Title: HADHA, enoyl-CoA hydratase, Bos taurus [Q3SZ00]

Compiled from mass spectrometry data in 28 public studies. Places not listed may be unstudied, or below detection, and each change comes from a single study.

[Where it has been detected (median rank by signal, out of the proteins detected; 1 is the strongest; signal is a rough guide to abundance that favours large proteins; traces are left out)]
  embryo  no. 10 of 1700 (1 study)
  4-6 cell embryo  no. 17 of 1600 (1 study)
  8-12 cell embryo  no. 18 of 1600 (1 study)
  kidney  no. 43 of 5200 (1 study)
  arcuate nucleus  no. 140 of 4300 (1 study)
  blastocyst  no. 130 of 2200 (2 studies, 36 to 230)
  anterior pituitary  no. 180 of 3800 (1 study)
  endometrial epithelial cells  no. 150 of 1700 (1 study)
  cerebral cortex  no. 130 of 1200 (1 study)
  sperm  no. 210 of 1700 (3 studies, 180 to 220)
  oocytes  no. 130 of 700 (2 studies, 110 to 160)
  testis  no. 420 of 4400 (1 study)
  longissimus thoracis muscle  no. 160 of 600 (1 study)
  rumen epithelium  no. 370 of 3000 (1 study)
  cumulus cells  no. 320 of 2100 (1 study)
  skeletal muscle  no. 230 of 940 (1 study)
  myoblasts  no. 530 of 4800 (1 study)
  granulosa cells  no. 530 of 4100 (1 study)
  corpus luteum  no. 410 of 1700 (1 study)
  submandibular gland  no. 850 of 3100 (1 study)
  milk somatic cells  no. 960 of 1500 (1 study)

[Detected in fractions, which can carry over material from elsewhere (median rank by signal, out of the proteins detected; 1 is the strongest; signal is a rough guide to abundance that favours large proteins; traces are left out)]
  heart, mitochondria  no. 48 of 3500 (1 study)
  liver, membranes  no. 95 of 1000 (1 study)
  oviduct, decellularized extracellular matrix  no. 700 of 2500 (1 study)
  rod outer segments, membranes  no. 830 of 2900 (1 study)

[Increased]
  estrous cycle day 8-12 vs day 5-7, in corpus luteum of German Fleckvieh dairy cows: 1.7-fold (n=8)
  pregnancy month 1-2 vs estrous cycle day 8-12, in corpus luteum of German Fleckvieh dairy cows: 1.9-fold (n=8)
  pregnancy month >7 vs month 1-2, in corpus luteum of German Fleckvieh dairy cows: 2.2-fold (n=8)
  conventional differentiation medium vs undifferentiated myoblasts in myoblast medium, in primary bovine myoblast lines derived from skeletal muscle and expanded in culture: 1.6-fold (n=2)

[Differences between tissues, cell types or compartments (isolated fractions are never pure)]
  outer cortex region 1 vs outer cortex region 2, in insoluble fraction of lens cortex fiber cells from bovine lenses: 1.7-fold lower (n=4)